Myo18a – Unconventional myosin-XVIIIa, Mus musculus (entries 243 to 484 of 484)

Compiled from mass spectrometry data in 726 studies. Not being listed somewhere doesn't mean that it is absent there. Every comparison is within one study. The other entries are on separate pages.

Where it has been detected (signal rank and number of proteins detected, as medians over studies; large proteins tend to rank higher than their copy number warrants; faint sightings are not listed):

* superior mesenteric artery | #1400 of 2400 (1 study)
* cancer-associated fibroblasts | #2200 of 5500 (1 study)
* ovary | #2400 of 6900 (2 studies, 2100 to 2700)
* bone marrow-derived dendritic cells (Mus musculus with Murine coronavirus) | #1500 of 2600 (1 study)
* immortalized macrophages | #1700 of 3400 (2 studies, 1200 to 2300)
* T-cell blasts | #1900 of 4100 (1 study)
* activated splenocytes | #2100 of 5000 (1 study)
* cerebellum | #1800 of 3600 (11 studies, middle half 1300 to 1900)
* gonadal white adipocytes | #2600 of 7600 (1 study)
* submandibular gland | #1900 of 3900 (1 study)
* small intestine epithelium | #2000 of 4200 (2 studies, 1400 to 2500)
* round spermatids | #2500 of 7000 (1 study)
* pancreatic epithelial cells | #2200 of 5400 (1 study)
* calvarial osteoblasts | #2100 of 4800 (1 study)
* marginal zone B cells | #2200 of 4900 (1 study)
* splenic marginal zone B cells | #2200 of 4900 (1 study)
* peritoneal macrophages | #2600 of 6800 (1 study)
* brain endothelial cells | #2200 of 4900 (4 studies, 260 to 2900)
* pancreatic cancer organoids | #2300 of 5100 (1 study)
* immortalized bone marrow-derived macrophages | #2200 of 4800 (4 studies, 1500 to 3000)
* muscle stem cells | #2500 of 5800 (2 studies, 1800 to 3200)
* γδT17 cells | #2500 of 6100 (1 study)
* splenic red pulp macrophages | #2600 of 6400 (1 study)
* saliva | #1700 of 2700 (1 study)
* cortical GFP-negative cells | #2100 of 3900 (2 studies, 1600 to 2500)
* J774A.1 cells | #2600 of 5900 (1 study)
* pluripotent stem cells | #2800 of 7000 (1 study)
* IMG microglial cells | #3000 of 7700 (2 studies, 2800 to 3200)
* MEF cells | #2400 of 5100 (1 study)
* nucleus pulposus | #2200 of 4300 (1 study)
* lens | #1900 of 3100 (2 studies, 1700 to 2100)
* Hoxb8-derived neutrophils | #2200 of 3900 (1 study)
* dentate gyrus granule cell layer | #2100 of 3700 (1 study)
* gonadal adipose tissue | #2800 of 6400 (1 study)
* Neuro-2a cells | #2900 of 6900 (3 studies, 1800 to 3100)
* embryonic stem cells | #2600 of 5300 (19 studies, middle half 2000 to 2900)
* head | #2700 of 5800 (1 study)
* neural progenitor cells | #2500 of 4600 (2 studies, 1200 to 3700)
* somites | #3200 of 7500 (1 study)
* aorta | #2500 of 4400 (3 studies, 2300 to 2800)
* anterior presomitic mesoderm | #3300 of 7500 (1 study)
* fetal liver HSPCs | #2300 of 3800 (1 study)
* spermatocytes | #3200 of 7000 (1 study)
* subcutaneous white adipose tissue | #3200 of 7100 (2 studies, 2600 to 3800)
* Hoxb8 progenitor cells | #2700 of 4800 (1 study)
* spleen T cells | #2300 of 3300 (1 study)
* hematopoietic progenitor cells | #3300 of 6600 (1 study)
* retinal progenitor cells | #2900 of 4700 (1 study)
* adipose tissue | #3400 of 6500 (1 study)
* Paneth cells | #2900 of 4600 (1 study)
* Paneth cells (Mus musculus with Salmonella enterica) | #2900 of 4600 (1 study)
* posterior presomitic mesoderm | #3700 of 7400 (1 study)
* BMA3.1A7 cells | #3600 of 5500 (1 study)
* BV-2 cells | #4000 of 6200 (3 studies, 3900 to 4200)

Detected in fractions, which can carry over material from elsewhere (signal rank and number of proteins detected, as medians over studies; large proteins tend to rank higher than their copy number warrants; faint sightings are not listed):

* E0771 LM2 cells, plasma membrane | #31 of 3300 (1 study)
* hippocampus, autophagic vesicles | #87 of 1800 (1 study)
* brain, membranes | #150 of 3900 (3 studies, 110 to 500)
* spinal cord, insoluble fraction | #170 of 3800 (1 study)
* heart, decellularized extracellular matrix | #150 of 2600 (1 study)
* hippocampus, FACS-sorted mossy fiber synaptosomes | #180 of 2400 (1 study)
* splenic dendritic cells, plasma membrane | #140 of 1400 (1 study)
* heart, membranes | #290 of 4900 (1 study)
* striatum synaptosomes, synaptosomes | #220 of 2500 (1 study)
* embryonic fibroblasts, chromatin gradient fraction 3 | #140 of 990 (1 study)
* cerebral cortex, synaptoneurosomes | #330 of 5500 (2 studies, 53 to 620)
* liver, post-nuclear supernatant | #290 of 3800 (1 study)
* heart left ventricle, soluble fraction | #310 of 3800 (1 study)
* brain, synaptoneurosomes | #330 of 4300 (1 study)
* hippocampus, synaptosomes | #490 of 5000 (3 studies, 200 to 1800)
* brain, synaptic vesicles | #400 of 3100 (1 study)
* dermal microvascular endothelial cells, extracellular vesicles | #430 of 3300 (1 study)
* pancreas, soluble fraction | #480 of 4000 (1 study)
* iKras PDAC cells, OOPS organic phase | #390 of 2600 (1 study)
* macrophages, ribosomes | #300 of 1400 (1 study)
* cortical neurons, membranes | #360 of 1900 (1 study)
* skeletal muscle, insoluble fraction | #400 of 1800 (1 study)
* brain and spinal cord, myelin | #660 of 4400 (1 study)
* embryonic fibroblasts, chromatin gradient fraction 2 | #430 of 1900 (1 study)
* astrocytes, culture medium | #590 of 3400 (1 study)
* brain, synaptosomes | #440 of 1800 (1 study)
* striatum, synaptic membranes | #570 of 3000 (1 study)
* cerebral cortex, synaptosomes | #850 of 6400 (2 studies, 210 to 1500)
* cerebral cortex, synaptic fraction | #440 of 1700 (1 study)
* synaptosomes | #590 of 3000 (1 study)
* brain, myelin | #460 of 1600 (1 study)
* intestinal organoids, mitochondria | #620 of 2700 (1 study)
* epiblast stem cells, chromatin | #770 of 4000 (1 study)
* cortical cultures, culture medium (Mus musculus with Human alphaherpesvirus 1) | #620 of 2600 (1 study)
* striatum, synaptosomes | #1100 of 7800 (1 study)
* MH-S cells, extracellular vesicles | #850 of 4300 (1 study)
* embryonic stem cells, nucleus | #800 of 3600 (2 studies, 740 to 860)
* cortical cultures, culture medium | #660 of 2500 (1 study)
* neocortex, 80S ribosomes | #660 of 2200 (1 study)
* liver, nuclear extract | #1100 of 6500 (1 study)
* iKras PDAC cells, RNA-bound proteins (OOPS interface) | #730 of 2600 (1 study)
* hippocampus, synaptic membranes | #770 of 2900 (1 study)
* brain, mitochondria | #820 of 3100 (1 study)
* liver, cytoplasm | #1200 of 6600 (1 study)
* pancreatic cancer cells, culture medium | #810 of 2800 (1 study)
* RAW264.7 cells, phagosomes | #810 of 2800 (1 study)
* bone marrow neutrophils, neutrophil extracellular traps | #1100 of 4600 (1 study)
* cortical neuron neurites, neurites | #1100 of 4500 (1 study)
* embryonic stem cells, mitotic chromosomes | #880 of 3100 (1 study)
* C2C12 cells, nucleus | #1200 of 5800 (1 study)
* lung, nuclear extract | #1400 of 7400 (1 study)
* kidney, nuclear extract | #1400 of 7200 (1 study)
* C2C12 cells, cytoplasm | #1500 of 6900 (1 study)
* hippocampus, cytosol | #1600 of 7800 (1 study)
* bone marrow, cytoplasm | #1700 of 7300 (1 study)
* cerebral cortex, cytosol | #1800 of 8200 (1 study)
* cortical neuron soma, soma | #1600 of 5800 (1 study)
* bone marrow, membranes | #2000 of 8500 (1 study)

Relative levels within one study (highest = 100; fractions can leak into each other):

* intestinal villus 100, intestinal smooth muscle 30, intestinal crypt (Paneth cell-enriched) 20
* thymus 100, spleen 47
* MII oocytes 100, late 1-cell embryo 91, late 2-cell embryo 82, 4-cell embryo 79, down to blastocyst 37
* muscle-tendon junction 100, skeletal muscle 78, tendon 35
* cultured microglia 100, microglia 72, BV-2 cells 19
* brain 100, small intestine 71, lung 66, bone marrow 65, down to gonadal adipose tissue 22
* paw skin 100, dorsal spinal cord 8, dorsal root ganglion 8, sciatic nerve 6
* fractions of 4T1 cells: large extracellular vesicles 100, 2800 g pellet 74, small extracellular vesicles 27, blebbisomes 25, down to motile vesicles 9

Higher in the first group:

* mTOR inhibitor (5 days) vs normal E4.5 [single pre-implantation mouse embryos]: 1.8x (n=4)
* FOXO inhibitor vs none, both under mTOR inhibitor for 5 days [single pre-implantation mouse embryos]: 1.8x (n=4)
* Fa2h knockout vs wild type, at 13 months of age [myelin purified from brains of mice]: 1.4x (n=3)
* epithelial Dhps deletion vs floxed control, both infected with Citrobacter rodentium [isolated colonic epithelial cells of mice]: 2x (n=3)
* epiblast-like stem cells (72 h) vs 2iL ground state [mouse E14Tg2a embryonic stem cells]: 1.6x (n=3)
* 2iL to serum/LIF for 1 day vs 2iL [mouse E14Tg2a embryonic stem cells]: 2.5x (n=3)
* 2iL to serum/LIF for 7 days vs 2iL [mouse E14Tg2a embryonic stem cells]: 2.1x (n=3)
* Pam3CSK4 priming then transfected Kdo2-lipid A vs untreated [immortalized bone-marrow-derived macrophages from mice]: 1.8x (n=3)
* differentiated enterocyte-like state (Wnt inhibition with IWP-2) vs crypt-like state (Wnt stimulation with CHIR99021) [mini-gut organoids grown from mouse Lgr5+ intestinal stem cells in Matrigel]: 1.7x (n=3)
* differentiated (Wnt inhibition, IWP-2) vs crypt-like (Wnt stimulation, CHIR99021) [mini-gut organoids grown in Matrigel from mouse Lgr5+ intestinal stem cells]: 1.7x (n=3)
* E15.5 vs E14 [neocortex lysate of CD-1 mice]: 2x (n=3)
* postnatal day 5 vs day 2 [oocytes isolated from mouse ovaries]: 3.6x (n=6)
* postnatal day 15 vs day 10 [oocytes isolated from mouse ovaries]: 2.9x (n=6)
* 24 h 2D culture of primary hepatocytes vs whole liver [primary hepatocytes isolated from liver of adult male C57BL/6NTac mice and 2D-cultured vs liver of adult male C57BL/6NTac mice]: 1.6x (n=8)
* ERK inhibitor (24 h) vs DMSO [primary myoblasts isolated from mouse gastrocnemius muscle and expanded in culture]: 3.8x (n=3)
* Ube2h conditional knockout vs wild type [sorted blood reticulocytes of mice]: 1.3x (n=3)
* Ube2h conditional knockout (Vav1-Cre) vs wild type [sorted blood reticulocytes of mice]: 1.5x (n=3)
* homozygous R349P desmin knock-in vs wild type, type I fibers [laser-microdissected type I fibers of soleus and tibialis anterior muscle from mice]: quantified only in HOM type I (n=3)
* early diplotene vs late pachytene spermatocytes [sorted male germ cells from mouse testis]: 2x (n=3)
* Mov10l1 conditional knockout vs littermate control [testes of adult mice]: 2x (n=5)

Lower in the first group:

* LPS + IL-4 stimulation vs naive [primary B cells from mouse lymph nodes, activated in culture]: 2.6x (n=3)
* activated vs naive [primary B cells from mouse lymph nodes]: 2.4x (n=3)
* LPS and IL-4 (24 h) vs naive [CD19+ B cells sorted from lymph nodes of adult C57BL/6 mice]: 2.1x (n=3)
* anti-CD40 + IL-4 (40 h) vs naive [B cells purified from lymph nodes of adult C57BL/6 mice]: 3.3x (n=3)
* anti-IgM (40 h) vs naive [B cells purified from lymph nodes of adult C57BL/6 mice]: 2.5x (n=3)
* anti-IgM + anti-CD40 (40 h) vs naive [B cells purified from lymph nodes of adult C57BL/6 mice]: 4.3x (n=3)
* anti-IgM + anti-CD40 + IL-4 (40 h) vs naive [B cells purified from lymph nodes of adult C57BL/6 mice]: 4.8x (n=3)
* anti-IgM + IL-4 (40 h) vs naive [B cells purified from lymph nodes of adult C57BL/6 mice]: 3.7x (n=3)
* leukemia with heterozygous mutant IL7R vs control pro/pre-B cells [sorted CD45-intermediate B220-intermediate IgM-negative pro- and pre-B cell precursors from bone marrow of mice]: 1.7x (n=3)
* leukemia with homozygous mutant IL7R vs control pro/pre-B cells [sorted CD45-intermediate B220-intermediate IgM-negative pro- and pre-B cell precursors from bone marrow of mice]: 1.7x (n=3)
* sorafenib vs DMSO [C2C12 mouse myotubes]: 1.7x (n=3)
* interferon gamma vs untreated [cultured Kras-driven mouse cancer cells (PMXS vector control line)]: 1.3x (n=3)
* CD3/CD28 activation for 48 h vs non-stimulated, empty vector [primary CD4+ T cells from mice transduced with an empty vector]: 1.6x (n=4)
* CD3/CD28 stimulation for 48 h vs not stimulated, Foxk1 knockout [CD8+ T cells from wild-type mice]: 2.1x (n=4)
* insulin glargine vs vehicle, in Atm knockout [cerebellum of adult mice]: 1.6x (n=3)
* DSS colitis day 80 vs healthy [decellularized extracellular matrix of colon from mice]: 1.8x (n=5)
* ZNG1 mutant vs wild type, both with Beng50 [cultured mouse cells with mutant ZNG1 vs cultured mouse cells with wild-type ZNG1]: 1.7x (n=4)
* geriatric vs young, both with control GFP adenovirus [muscle stem cells from geriatric mice, cultured for 72 h vs muscle stem cells from young mice, cultured for 72 h]: 5x (n=3)
* CYLD-deficient vs wild-type, day 4 of reprogramming [mouse embryonic fibroblasts and early iPSC colonies during reprogramming with Yamanaka factors]: 1.6x (n=3)
* 48 h of epiblast-like cell induction vs untreated [mouse embryonic stem cells (E14TG2a) differentiated towards epiblast-like cells]: 5.2x (n=4)
* 72 h of epiblast-like cell induction vs untreated [mouse embryonic stem cells (E14TG2a) differentiated towards epiblast-like cells]: 2.4x (n=4)
* epiblast-like cells (48 h differentiation) vs naive embryonic stem cells, both wild type [epiblast-like cells differentiated for 48 h from mouse J1 embryonic stem cells vs naive mouse J1 embryonic stem cells cultured in 2i/LIF]: 2.5x (n=3)
* 48 h vs 0 h [mouse embryonic stem cell-derived gastruloids]: 8.9x (n=3)
* 72 h vs 0 h [mouse embryonic stem cell-derived gastruloids]: 7.3x (n=3)
* 96 h vs 0 h [mouse embryonic stem cell-derived gastruloids]: 12x (n=3)
* 120 h vs 0 h [mouse embryonic stem cell-derived gastruloids]: 5.3x (n=3)
* heterozygous Chchd10 mutant knock-in vs wild type [heart tissue of mice]: 1.5x (n=4)
* Slc33a1 knockout with empty vector vs Slc33a1 cDNA add-back [Slc33a1 knockout KPK mouse lung cancer cells]: 1.4x (n=3)
* DEN-induced tumor vs nontumor tissue of DEN-treated mice [mitochondria isolated from liver of adult C3H/HeJ mice]: 1.6x (n=9)
* IMT vs vehicle, both on a chow diet [ultrapure mitochondria isolated from liver of adult male C57BL/6N mice on a chow diet]: 2.3x (n=3)
* 4F mini-oocytes (day 21) vs in vivo fully grown oocytes [oocyte-like cells (mini-oocytes) induced in culture from mouse embryonic stem cells vs fully grown oocytes collected from ovaries of mice]: 3.1x (n=3)
* IFN-γ activation vs resting [phagosomes isolated from RAW264.7 mouse macrophages]: 3.3x (n=3)
* Pkp2 conditional knockout vs control [right ventricle of mice]: 1.4x (n=5)
* p300/CBP double knockout (day 3) vs wild type [tibialis anterior skeletal muscle of adult mice]: 1.4x (n=3)
* p300/CBP double knockout (day 5) vs wild type [tibialis anterior skeletal muscle of adult mice]: 1.8x (n=3)
* glutamatergic neuron-specific Fbxo7 knockout vs wild type [synaptic membrane fraction from striatum of mice]: 1.5x (n=3)

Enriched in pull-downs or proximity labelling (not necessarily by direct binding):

* anti-RBM5 rabbit antibody pull-down vs no-antibody control, wild type [brain tissue of wild-type and R6/2 Huntington's disease model mice, co-immunoprecipitation]: quantified only in WT RBM5 rabbit Ab (n=4)
* PI(3,4,5)P3 beads vs control beads [PIP-bead pull-downs from mouse CD4+ T cells]: 15x (n=2)
* PI(4,5)P2 beads vs control beads [PIP-bead pull-downs from mouse CD4+ T cells]: 8.3x (n=2)
* alpha-adducin pull-down vs control IgG [co-immunoprecipitates from cultured mouse hippocampal neurons (DIV 20)]: quantified only in adducin bait (n=2)
* HDAC6 pull-down in wild-type vs HDAC6 knockout cells, both treated with cytochalasin D [anti-HDAC6 pull-downs from mouse fibroblast cells]: 45x (n=3)
* HDAC6 pull-down in wild-type vs HDAC6 knockout cells, both treated with MG132 [anti-HDAC6 pull-downs from mouse fibroblast cells]: 16x (n=3)
* 3XFLAG-YAP pull-down vs 3XFLAG-Ruby pull-down [anti-FLAG pull-downs from conditionally immortalized mouse podocytes (hsMPs) expressing 3XFLAG-tagged protein]: quantified only in YAP bait (n=5)
* 3XFLAG-TAZ pull-down vs 3XFLAG-Ruby pull-down [anti-FLAG pull-downs from conditionally immortalized mouse podocytes (hsMPs) expressing 3XFLAG-tagged protein]: quantified only in TAZ bait (n=5)
* R3 peptide pull-down vs A3 control peptide pull-down [pull-downs with biotinylated peptides from sciatic nerve axoplasm of mice]: quantified only in R3 peptide (n=3)
* R4 peptide pull-down vs N4 control peptide pull-down [pull-downs with biotinylated peptides from sciatic nerve axoplasm of mice]: quantified only in R4 peptide (n=3)
* PSD-targeted TurboID vs no TurboID [streptavidin pull-downs from somatosensory cortex of Sim1-Cre mice (layer 5 PT neurons)]: quantified only in Sim1 PSD (n=2)
* neurofascin-155-TurboID proximity labelling vs no-TurboID control [streptavidin pull-downs from sternocleidomastoid muscle of biotin-injected mice]: quantified only in Nfasc-TurboID (n=2)

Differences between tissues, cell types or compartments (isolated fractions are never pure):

* MoVes vs small EVs [extracellular vesicles from mouse 4T1 breast cancer cells]: 2.3x lower (n=3)
* MoVes vs large EVs [extracellular vesicles from mouse 4T1 breast cancer cells]: 11x lower (n=3)
* brain capillary fraction vs whole brain lysate [Mus musculus]: 1.8x lower (n=4)
* isolated brain endothelial cells vs full brain tissue [Mus musculus]: 3.6x lower (n=4)
* cerebellum vs frontal cortex [Mus musculus]: 1.6x lower (n=8)
* GFP-positive interneurons vs GFP-negative cells, both from sham mice [Mus musculus]: 2.9x lower (n=6)
* distal vs proximal colon epithelium [Mus musculus]: 1.6x lower (n=4)
* crypt region (Paneth cell-enriched) vs villi [laser-capture microdissected regions of mouse small intestine]: 4.2x lower (n=3)
* villi vs crypts, both pair-fed [Mus musculus]: 2x higher (n=7)
* kidney vs brain [Mus musculus]: 1.3x lower (n=2)
* Lgr5-high cells vs Lgr5-low cells [Mus musculus]: 1.8x lower (n=12)
* liver vs brain [Mus musculus]: 1.7x lower (n=2)
* lung vs liver, ZT7 [Mus musculus nuclear extract]: 1.9x lower (n=3)
* tendon vs muscle-tendon junction [soleus muscle of mice, dissected into parts]: 2.9x lower (n=4)
* thymus vs spleen [Mus musculus]: 1.8x higher (n=3)

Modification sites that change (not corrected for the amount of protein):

* S101 phosphorylation (Q9JMH9): TNF vs untreated, both insulin-stimulated [mouse 3T3-L1 adipocytes differentiated in culture]: 4.7x higher (n=4)
* S140 phosphorylation (Q9JMH9): day 3 vs day 1 after plating, Erk1 R84H [mouse NIH3T3 cell clones stably expressing human Erk1]: 6.1x lower (n=3)
* S145 phosphorylation (Q9JMH9): HBSS starvation (1 h) vs fed DMEM, in ULK1-re-expressing cells [ULK1/ULK2 double knockout mouse embryonic fibroblasts]: 1.6x lower (n=5)
* S145 phosphorylation (Q9JMH9): long-acting glucagon analogue vs vehicle, chow diet [liver of mice]: 2.1x higher (n=4)
* S145 phosphorylation (Q9JMH9): Fgfr2 lacking exon 18 overexpression vs GFP [mouse NMuMG mammary epithelial cells stably expressing the indicated construct]: quantified only in GFP control (n=4)
* S160 phosphorylation (Q9JMH9): BCNU and auranofin (2 h) vs untreated, both without insulin [3T3-L1 adipocytes differentiated in culture from fibroblasts]: 1.9x lower (n=4)
* S160 phosphorylation (Q9JMH9): insulin stimulation vs no insulin, both untreated [3T3-L1 adipocytes differentiated in culture from fibroblasts]: 1.9x lower (n=4)
* S160 phosphorylation (Q9JMH9): JAK2 V617F vs wild-type JAK2, both untreated [mouse Ba/F3 pro-B cells expressing JAK2]: quantified only in V617F untreated (n=4)
* S164 phosphorylation (Q9JMH9): BCNU and auranofin (2 h) vs untreated, both without insulin [3T3-L1 adipocytes differentiated in culture from fibroblasts]: 1.9x lower (n=4)
* S164 phosphorylation (Q9JMH9): HBSS starvation (1 h) vs fed DMEM, in ULK1-re-expressing cells [ULK1/ULK2 double knockout mouse embryonic fibroblasts]: 2.3x lower (n=5)
* S164 phosphorylation (Q9JMH9): Fgfr2 lacking exon 18 fused to Bicc1 vs full-length Fgfr2 fused to Bicc1 [mouse NMuMG mammary epithelial cells stably expressing the indicated construct]: 1.5x lower (n=3)
* S1938 phosphorylation (Q9JMH9): 32 °C vs 37 °C, both in 350 mOsm/l medium [quiescent primary lung fibroblasts from mice, grown to confluence in culture]: 1.5x higher (n=2)
* S1966 phosphorylation (Q9JMH9): 72 h of epiblast-like cell induction vs untreated [mouse embryonic stem cells (E14TG2a) differentiated towards epiblast-like cells]: 2.4x lower (n=4)
* S1966 and/or S1970 phosphorylation (Q9JMH9): dexamethasone vs untreated, both unstimulated [mouse 3T3-L1 adipocytes differentiated in culture]: 1.7x lower (n=4)
* S1966 and/or S1970 phosphorylation (Q9JMH9): JAK2 V617F vs wild-type JAK2, both untreated [mouse Ba/F3 pro-B cells expressing JAK2]: 3.5x lower (n=4)
* S1966 and/or S1970 phosphorylation (Q9JMH9): EPO vs untreated, wild-type JAK2 [mouse Ba/F3 pro-B cells expressing JAK2]: 1.8x lower (n=4)
* S1966 and/or S1970 phosphorylation (Q9JMH9): ruxolitinib and EPO vs EPO alone, wild-type JAK2 [mouse Ba/F3 pro-B cells expressing JAK2]: 2.7x higher (n=4)
* S1970 phosphorylation (Q9JMH9): 72 h of epiblast-like cell induction vs untreated [mouse embryonic stem cells (E14TG2a) differentiated towards epiblast-like cells]: 2.7x lower (n=4)
* S1994 phosphorylation (Q9JMH9): Fgfr2 lacking exon 18 overexpression vs GFP [mouse NMuMG mammary epithelial cells stably expressing the indicated construct]: 1.6x lower (n=4)
* S1994 and/or S1998 phosphorylation (Q9JMH9): dexamethasone vs untreated, both unstimulated [mouse 3T3-L1 adipocytes differentiated in culture]: 1.5x lower (n=4)
* S2016 phosphorylation (Q9JMH9): dexamethasone vs untreated, both insulin-stimulated [mouse 3T3-L1 adipocytes differentiated in culture]: 1.6x lower (n=4)
* S2016 phosphorylation (Q9JMH9): EPO vs untreated, wild-type JAK2 [mouse Ba/F3 pro-B cells expressing JAK2]: 1.5x higher (n=4)
* S2016 phosphorylation (Q9JMH9): Ybx1 shRNA knockdown vs non-targeting shRNA [mouse Ba/F3 pro-B cells expressing JAK2 V617F]: 1.7x lower (n=4)
* S2025 phosphorylation (Q9JMH9): ruxolitinib and EPO vs EPO alone, wild-type JAK2 [mouse Ba/F3 pro-B cells expressing JAK2]: 1.5x lower (n=4)
* S2037 phosphorylation (Q9JMH9): dexamethasone vs untreated, both unstimulated [mouse 3T3-L1 adipocytes differentiated in culture]: 1.8x lower (n=4)
* S2037 phosphorylation (Q9JMH9): 72 h of epiblast-like cell induction vs untreated [mouse embryonic stem cells (E14TG2a) differentiated towards epiblast-like cells]: 2.1x lower (n=4)
* S2039 phosphorylation (Q9JMH9): dexamethasone vs untreated, both unstimulated [mouse 3T3-L1 adipocytes differentiated in culture]: 1.6x lower (n=4)
* S2039 phosphorylation (Q9JMH9): 72 h of epiblast-like cell induction vs untreated [mouse embryonic stem cells (E14TG2a) differentiated towards epiblast-like cells]: 2.1x lower (n=4)
* S2039 phosphorylation (Q9JMH9): BVD-523 vs no inhibitor, Erk1 R84S, day 3 [mouse NIH3T3 cell clones stably expressing human Erk1]: 1.9x higher (n=3)
* S72 phosphorylation (Q9JMH9): antimycin A vs untreated, both unstimulated [mouse 3T3-L1 adipocytes differentiated in culture]: 1.9x higher (n=4)
* S74 phosphorylation (Q9JMH9): insulin stimulation vs no insulin, both untreated [3T3-L1 adipocytes differentiated in culture from fibroblasts]: 1.8x lower (n=4)
* S74 phosphorylation (Q9JMH9): Fgfr2 lacking exon 18 overexpression vs GFP [mouse NMuMG mammary epithelial cells stably expressing the indicated construct]: 1.7x lower (n=4)
* S740 phosphorylation (UID39213): 0.1 Gy X-rays vs unirradiated, 24 h after irradiation [mouse IB10 embryonic stem cells]: 2.9x lower (n=6)
* S865 phosphorylation (Q9JMH9): high KCl (56 mM, 5 min) vs low KCl (5.6 mM, 5 min) [cultured hippocampal neurons from mouse embryos (DIV21)]: 2.2x higher (n=4)
* S865 phosphorylation (Q9JMH9): norepinephrine (30 min) vs untreated [isolated pancreatic islets of mice]: 2x lower (n=3)
* S98 phosphorylation (Q9JMH9): insulin (100 nM, 10 min) vs no insulin, in control cells [mouse 3T3-L1 adipocytes differentiated in culture]: 3x lower (n=6)
* S98 phosphorylation (Q9JMH9): dexamethasone vs untreated, both unstimulated [mouse 3T3-L1 adipocytes differentiated in culture]: 4.6x lower (n=4)
* S983 phosphorylation (Q9JMH9): chronic insulin vs untreated, both insulin-stimulated [mouse 3T3-L1 adipocytes differentiated in culture]: 3.6x lower (n=4)
* Y1136 phosphotyrosine (Q9JMH9): Fgfr2 lacking exon 18 vs full-length Fgfr2 [mouse NMuMG mammary epithelial cells stably expressing the indicated construct]: 3.1x higher (n=3)